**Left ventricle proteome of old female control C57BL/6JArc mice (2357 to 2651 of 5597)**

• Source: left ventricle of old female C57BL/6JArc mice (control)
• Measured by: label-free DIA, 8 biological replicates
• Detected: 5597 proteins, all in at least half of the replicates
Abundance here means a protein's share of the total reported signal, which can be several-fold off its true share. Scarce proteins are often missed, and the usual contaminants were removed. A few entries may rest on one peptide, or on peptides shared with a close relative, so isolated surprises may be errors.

rank	gene name	protein name	amount (ppm)
2357	P01680	Ig kappa chain V-IV region S107B	20
2358	Nek7	Serine/threonine-protein kinase Nek7	20
2359	Acbd3	Golgi resident protein GCP60	20
2360	Tacc2	Transforming acidic coiled-coil-containing protein 2	20
2361	Phldb1	Pleckstrin homology-like domain family B member 1	20
2362	Ap3s2	AP-3 complex subunit sigma-2	20
2363	Mlec	Malectin	20
2364	Ddx6	Probable ATP-dependent RNA helicase DDX6	20
2365	Psmb10	Proteasome subunit beta type-10	20
2366	Sec11a	Signal peptidase complex catalytic subunit SEC11A	20
2367	Uqcc1	Ubiquinol-cytochrome c reductase complex assembly factor 1	20
2368	Tnks1bp1	182 kDa tankyrase-1-binding protein	20
2369	Tspo	Translocator protein	20
2370	Rab11fip5	Rab11 family-interacting protein 5	20
2371	Glrx2	Glutaredoxin-2, mitochondrial	20
2372	Nenf	Neudesin	20
2373	Kctd12	BTB/POZ domain-containing protein KCTD12	20
2374	Uqcc5	Ubiquinol-cytochrome c reductase complex assembly factor 5	20
2375	Tmem30a	Cell cycle control protein 50A	20
2376	Znf207	BUB3-interacting and GLEBS motif-containing protein ZNF207	20
2377	Ccar2	Cell cycle and apoptosis regulator protein 2	20
2378	Q6PIU9	Uncharacterized protein FLJ45252 homolog	20
2379	Prrc2c	Protein PRRC2C	20
2380	Fbxo7	F-box only protein 7	20
2381	Gmfb	Glia maturation factor beta	20
2382	Cd5l	CD5 antigen-like	20
2383	Edc4	Enhancer of mRNA-decapping protein 4	20
2384	Atxn2	Ataxin-2	20
2385	Csnk1a1	Casein kinase I isoform alpha	20
2386	Cyp4b1	Cytochrome P450 4B1	20
2387	Dr1	Protein Dr1	20
2388	Pcp4l1	Purkinje cell protein 4-like protein 1	20
2389	Zmpste24	CAAX prenyl protease 1 homolog	20
2390	Ralgapb	Ral GTPase-activating protein subunit beta	20
2391	Hspa1b/Hspa1a	Heat shock 70 kDa protein 1B	20
2392	Stat1	Signal transducer and activator of transcription 1	20
2393	Ndufaf5	Arginine-hydroxylase NDUFAF5, mitochondrial	20
2394	Actr10	Actin-related protein 10	20
2395	Lsm12	Protein LSM12	19
2396	Saraf	Store-operated calcium entry-associated regulatory factor	19
2397	Vamp2	Vesicle-associated membrane protein 2	19
2398	Mrps25	Small ribosomal subunit protein mS25	19
2399	Tars3	Threonine--tRNA ligase 2, cytoplasmic	19
2400	Ace	Angiotensin-converting enzyme	19
2401	Numa1	Nuclear mitotic apparatus protein 1	19
2402	Arhgef7	Rho guanine nucleotide exchange factor 7	19
2403	Ubfd1	Ubiquitin domain-containing protein UBFD1	19
2404	Drap1	Dr1-associated corepressor	19
2405	Ppcs	Phosphopantothenate--cysteine ligase	19
2406	Gga1	ADP-ribosylation factor-binding protein GGA1	19
2407	Cog6	Conserved oligomeric Golgi complex subunit 6	19
2408	Myg1	MYG1 exonuclease	19
2409	Snx27	Sorting nexin-27	19
2410	Ap4e1	AP-4 complex subunit epsilon-1	19
2411	Rtn1	Reticulon-1	19
2412	Nup93	Nuclear pore complex protein Nup93	19
2413	Ptges3l	Putative protein PTGES3L	19
2414	Uqcc6	Ubiquinol-cytochrome c reductase complex assembly factor 6	19
2415	Cpne3	Copine-3	19
2416	Impdh2	Inosine-5'-monophosphate dehydrogenase 2	19
2417	Myof	Myoferlin	19
2418	Ptcd2	Pentatricopeptide repeat-containing protein 2, mitochondrial	19
2419	Pdpk1	3-phosphoinositide-dependent protein kinase 1	19
2420	Ica1	Islet cell autoantigen 1	19
2421	Adgre5	Adhesion G protein-coupled receptor E5	19
2422	Ube2o	(E3-independent) E2 ubiquitin-conjugating enzyme UBE2O	19
2423	Sec13	Protein SEC13 homolog	19
2424	Mob2	MOB kinase activator 2	19
2425	Usp10	Ubiquitin carboxyl-terminal hydrolase 10	19
2426	Gmppa	Mannose-1-phosphate guanylyltransferase regulatory subunit alpha	19
2427	Inpp1	Inositol polyphosphate 1-phosphatase	19
2428	Gmppb	Mannose-1-phosphate guanylyltransferase catalytic subunit beta	19
2429	Abcd1	ATP-binding cassette sub-family D member 1	19
2430	Trim29	Tripartite motif-containing protein 29	19
2431	Mrpl27	Large ribosomal subunit protein bL27m	19
2432	Trmt10c	tRNA methyltransferase 10 homolog C	19
2433	Camk2g	Calcium/calmodulin-dependent protein kinase type II subunit gamma	19
2434	Napg	Gamma-soluble NSF attachment protein	19
2435	Frmd4a	FERM domain-containing protein 4A	19
2436	Emb	Embigin	19
2437	P04945	Ig kappa chain V-VI region NQ2-6.1	19
2438	L3hypdh	Trans-L-3-hydroxyproline dehydratase	19
2439	Esyt2	Extended synaptotagmin-2	19
2440	Lyn	Tyrosine-protein kinase Lyn	19
2441	Rad50	DNA repair protein RAD50	19
2442	Chmp1b1	Charged multivesicular body protein 1B1	19
2443	Rheb	GTP-binding protein Rheb	19
2444	Mmrn2	Multimerin-2	19
2445	Rbm14	RNA-binding protein 14	19
2446	Ifi211	Interferon-activable protein 211	18
2447	Rnf7	RING-box protein 2	18
2448	Kif3b	Kinesin-like protein KIF3B	18
2449	Antxr2	Anthrax toxin receptor 2	18
2450	Hcfc1	Host cell factor 1	18
2451	Pet100	Protein PET100 homolog, mitochondrial	18
2452	Fv1	Friend virus susceptibility protein 1	18
2453	Emc4	ER membrane protein complex subunit 4	18
2454	Hgs	Hepatocyte growth factor-regulated tyrosine kinase substrate	18
2455	Nop56	Nucleolar protein 56	18
2456	Itm2b	Integral membrane protein 2B	18
2457	Nudcd2	NudC domain-containing protein 2	18
2458	P01631	Ig kappa chain V-II region 26-10	18
2459	Grb14	Growth factor receptor-bound protein 14	18
2460	Hmbs	Porphobilinogen deaminase	18
2461	Pdcd6	Programmed cell death protein 6	18
2462	Ctsc	Dipeptidyl peptidase 1	18
2463	Cdh5	Cadherin-5	18
2464	Mrpl3	Large ribosomal subunit protein uL3m	18
2465	Snrnp200	U5 small nuclear ribonucleoprotein 200 kDa helicase	18
2466	Tapbp	Tapasin	18
2467	Ruvbl1	RuvB-like 1	18
2468	Rcn1	Reticulocalbin-1	18
2469	Prmt5	Protein arginine N-methyltransferase 5	18
2470	Atp2b1	Plasma membrane calcium-transporting ATPase 1	18
2471	Coro7	Coronin-7	18
2472	Ppp1r2	Protein phosphatase inhibitor 2	18
2473	Nup188	Nucleoporin NUP188	18
2474	Chmp1a	Charged multivesicular body protein 1a	18
2475	Uchl5	Ubiquitin carboxyl-terminal hydrolase isozyme L5	18
2476	Alg10b	Dol-P-Glc:Glc(2)Man(9)GlcNAc(2)-PP-Dol alpha-1,2-glucosyltransferase	18
2477	Bles03	UPF0696 protein C11orf68 homolog	18
2478	Emc3	ER membrane protein complex subunit 3	18
2479	Inmt	Indolethylamine N-methyltransferase	18
2480	Ap3b1	AP-3 complex subunit beta-1	18
2481	Dcaf7	DDB1- and CUL4-associated factor 7	18
2482	Lrrc47	Leucine-rich repeat-containing protein 47	18
2483	Ltbp4	Latent-transforming growth factor beta-binding protein 4	18
2484	Cmas	N-acylneuraminate cytidylyltransferase	18
2485	Ppfibp1	Liprin-beta-1	18
2486	Sar1a	Small COPII coat GTPase SAR1A	18
2487	Cul3	Cullin-3	18
2488	Dnajc30	DnaJ homolog subfamily C member 30, mitochondrial	18
2489	Hspbp1	Hsp70-binding protein 1	18
2490	Chordc1	Cysteine and histidine-rich domain-containing protein 1	18
2491	Sh3bp5	SH3 domain-binding protein 5	18
2492	Cstb	Cystatin-B	18
2493	Ppp1r13l	RelA-associated inhibitor	18
2494	P18528	Ig heavy chain V region 6.96	18
2495	Galt	Galactose-1-phosphate uridylyltransferase	18
2496	Cul4a	Cullin-4A	18
2497	Snca	Alpha-synuclein	18
2498	Apoc3	Apolipoprotein C-III	18
2499	Agpat2	1-acyl-sn-glycerol-3-phosphate acyltransferase beta	18
2500	Nudt6	Nucleoside diphosphate-linked moiety X motif 6	18
2501	Tmem161a	Transmembrane protein 161A	18
2502	Snrpa1	U2 small nuclear ribonucleoprotein A'	18
2503	Atg16l1	Autophagy-related protein 16-1	18
2504	Cbx3	Chromobox protein homolog 3	18
2505	Golga4	Golgin subfamily A member 4	18
2506	Acss2	Acetyl-coenzyme A synthetase, cytoplasmic	18
2507	Epdr1	Mammalian ependymin-related protein 1	18
2508	Ccs	Copper chaperone for superoxide dismutase	18
2509	Atxn10	Ataxin-10	18
2510	Atp6v0d1	V-type proton ATPase subunit d 1	17
2511	Ubap2l	Ubiquitin-associated protein 2-like	17
2512	Slain2	SLAIN motif-containing protein 2	17
2513	Creg1	Protein CREG1	17
2514	Gpam	Glycerol-3-phosphate acyltransferase 1, mitochondrial	17
2515	Plekha6	Pleckstrin homology domain-containing family A member 6	17
2516	Pon3	Serum paraoxonase/lactonase 3	17
2517	Tspan9	Tetraspanin-9	17
2518	Mtor	Serine/threonine-protein kinase mTOR	17
2519	Pdlim3	PDZ and LIM domain protein 3	17
2520	Arl2	ADP-ribosylation factor-like protein 2	17
2521	Sec23ip	SEC23-interacting protein	17
2522	Trabd	TraB domain-containing protein	17
2523	Trappc2	Trafficking protein particle complex subunit 2	17
2524	Ttll12	Tubulin--tyrosine ligase-like protein 12	17
2525	Rab3c	Ras-related protein Rab-3C	17
2526	Hp	Haptoglobin	17
2527	Cd34	Hematopoietic progenitor cell antigen CD34	17
2528	Gnpat	Dihydroxyacetone phosphate acyltransferase	17
2529	Cystm1	Cysteine-rich and transmembrane domain-containing protein 1	17
2530	Myh10	Myosin-10	17
2531	Rmdn3	Regulator of microtubule dynamics protein 3	17
2532	Tppp3	Tubulin polymerization-promoting protein family member 3	17
2533	Gdpd1	Lysophospholipase D GDPD1	17
2534	Igbp1	Immunoglobulin-binding protein 1	17
2535	Lamtor3	Ragulator complex protein LAMTOR3	17
2536	Diaph1	Protein diaphanous homolog 1	17
2537	Tmem41b	Transmembrane protein 41B	17
2538	Mrps2	Small ribosomal subunit protein uS2m	17
2539	Mapk15	Mitogen-activated protein kinase 15	17
2540	Hacd1	Very-long-chain (3R)-3-hydroxyacyl-CoA dehydratase 1	17
2541	Rraga	Ras-related GTP-binding protein A	17
2542	Map1s	Microtubule-associated protein 1S	17
2543	Dnm1	Dynamin-1	17
2544	Ap1m1	AP-1 complex subunit mu-1	17
2545	Uros	Uroporphyrinogen-III synthase	17
2546	Plxnb2	Plexin-B2	17
2547	Anpep	Aminopeptidase N	17
2548	Nars2	Asparaginyl-tRNA synthetase	17
2549	Gcat	2-amino-3-ketobutyrate coenzyme A ligase, mitochondrial	17
2550	Lyplal1	Lysophospholipase-like protein 1	17
2551	Nck1	SH2/SH3 adapter protein Nck1	17
2552	Plcd1	1-phosphatidylinositol 4,5-bisphosphate phosphodiesterase delta-1	17
2553	Ddah1	N(G),N(G)-dimethylarginine dimethylaminohydrolase 1	17
2554	Lias	Lipoyl synthase, mitochondrial	17
2555	Iigp1	Interferon-inducible GTPase 1	17
2556	Mia3	Transport and Golgi organization protein 1 homolog	17
2557	Csrp2	Cysteine and glycine-rich protein 2	17
2558	Dnajc8	DnaJ homolog subfamily C member 8	17
2559	Nln	Neurolysin, mitochondrial	17
2560	Osbpl1a	Oxysterol-binding protein-related protein 1	17
2561	Cnn2	Calponin-2	17
2562	Cope	Coatomer subunit epsilon	17
2563	Parp1	Poly [ADP-ribose] polymerase 1	17
2564	Pycard	Apoptosis-associated speck-like protein containing a CARD	17
2565	Ass1	Argininosuccinate synthase	17
2566	Snrpa	U1 small nuclear ribonucleoprotein A	17
2567	Sbf1	Myotubularin-related protein 5	17
2568	Tmco1	Calcium load-activated calcium channel	17
2569	Ythdf3	YTH domain-containing family protein 3	17
2570	Abcb11	Bile salt export pump	17
2571	Hacd2	Very-long-chain (3R)-3-hydroxyacyl-CoA dehydratase 2	17
2572	Armc10	Armadillo repeat-containing protein 10	17
2573	F10	Coagulation factor X	17
2574	Klhl31	Kelch-like protein 31	17
2575	Stt3b	Dolichyl-diphosphooligosaccharide--protein glycosyltransferase subunit STT3B	17
2576	Ubl4a	Ubiquitin-like protein 4A	17
2577	Abcb1a	ATP-dependent translocase ABCB1	17
2578	Mrps11	Small ribosomal subunit protein uS11m	17
2579	Adprs	ADP-ribosylhydrolase ARH3	17
2580	Rap2c	Ras-related protein Rap-2c	17
2581	Safb	Scaffold attachment factor B1	17
2582	Sdhaf2	Succinate dehydrogenase assembly factor 2, mitochondrial	17
2583	Tcof1	Treacle protein	17
2584	Epb42	Protein 4.2	17
2585	Ehhadh	Peroxisomal bifunctional enzyme	17
2586	Rbp1	Retinol-binding protein 1	17
2587	Fastkd2	FAST kinase domain-containing protein 2, mitochondrial	17
2588	Tmem242	Transmembrane protein 242	17
2589	Aga	N(4)-(beta-N-acetylglucosaminyl)-L-asparaginase	17
2590	Srrt	Serrate RNA effector molecule homolog	17
2591	Gnai3	Guanine nucleotide-binding protein G(i) subunit alpha-3	17
2592	Mrpl55	Large ribosomal subunit protein mL55	17
2593	Cutc	Copper homeostasis protein cutC homolog	16
2594	Larp1	La-related protein 1	16
2595	Wasf2	Actin-binding protein WASF2	16
2596	P4ha1	Prolyl 4-hydroxylase subunit alpha-1	16
2597	Rprd1b	Regulation of nuclear pre-mRNA domain-containing protein 1B	16
2598	Smurf1	E3 ubiquitin-protein ligase SMURF1	16
2599	Dpt	Dermatopontin	16
2600	Ankrd6	Ankyrin repeat domain-containing protein 6	16
2601	Trnt1	CCA tRNA nucleotidyltransferase 1, mitochondrial	16
2602	Copz1	Coatomer subunit zeta-1	16
2603	Chchd4	Mitochondrial intermembrane space import and assembly protein 40	16
2604	Drg1	Developmentally-regulated GTP-binding protein 1	16
2605	Pex11b	Peroxisomal membrane protein 11B	16
2606	Ube2d1	Ubiquitin-conjugating enzyme E2 D1	16
2607	Dcxr	L-xylulose reductase	16
2608	Smpd1	Sphingomyelin phosphodiesterase	16
2609	Ncstn	Nicastrin	16
2610	Anp32e	Acidic leucine-rich nuclear phosphoprotein 32 family member E	16
2611	Myl4	Myosin light chain 4	16
2612	Serpina3n	Serine protease inhibitor A3N	16
2613	Eif4e3	Eukaryotic translation initiation factor 4E type 3	16
2614	Rbm8a	RNA-binding protein 8A	16
2615	Map2k3	Dual specificity mitogen-activated protein kinase kinase 3	16
2616	Sqstm1	Sequestosome-1	16
2617	Smc1a	Structural maintenance of chromosomes protein 1A	16
2618	Prpsap1	Phosphoribosyl pyrophosphate synthase-associated protein 1	16
2619	Dpm1	Dolichol-phosphate mannosyltransferase subunit 1	16
2620	Pggt1b	Geranylgeranyl transferase type-1 subunit beta	16
2621	Tatdn1	Deoxyribonuclease TATDN1	16
2622	Lyrm2	LYR motif-containing protein 2	16
2623	Map2k2	Dual specificity mitogen-activated protein kinase kinase 2	16
2624	Lsm7	U6 snRNA-associated Sm-like protein LSm7	16
2625	Tubb6	Tubulin beta-6 chain	16
2626	Specc1l	Cytospin-A	16
2627	Tefm	Transcription elongation factor, mitochondrial	16
2628	Scrn1	Secernin-1	16
2629	Arhgap1	Rho GTPase-activating protein 1	16
2630	Flii	Protein flightless-1 homolog	16
2631	Celf1	CUGBP Elav-like family member 1	16
2632	Ppip5k2	Inositol hexakisphosphate and diphosphoinositol-pentakisphosphate kinase 2	16
2633	Wipi2	WD repeat domain phosphoinositide-interacting protein 2	16
2634	Clasp2	CLIP-associating protein 2	16
2635	Sap18	Histone deacetylase complex subunit SAP18	16
2636	Btf3	Transcription factor BTF3	16
2637	Prrc2b	Protein PRRC2B	16
2638	Aifm2	Ferroptosis suppressor protein 1	16
2639	Usp4	Ubiquitin carboxyl-terminal hydrolase 4	16
2640	Pea15	Astrocytic phosphoprotein PEA-15	16
2641	Ssr3	Translocon-associated protein subunit gamma	16
2642	Kif13a	Kinesin-like protein KIF13A	16
2643	Rfk	Riboflavin kinase	16
2644	Snx5	Sorting nexin-5	16
2645	Dffa	DNA fragmentation factor subunit alpha	16
2646	Oga	Protein O-GlcNAcase	16
2647	Fdps	Farnesyl pyrophosphate synthase	16
2648	Skt	Sickle tail protein	16
2649	Mrps12	Small ribosomal subunit protein uS12m	16
2650	Miga2	Mitoguardin 2	16
2651	Ppp2r5e	Serine/threonine-protein phosphatase 2A 56 kDa regulatory subunit epsilon isoform	16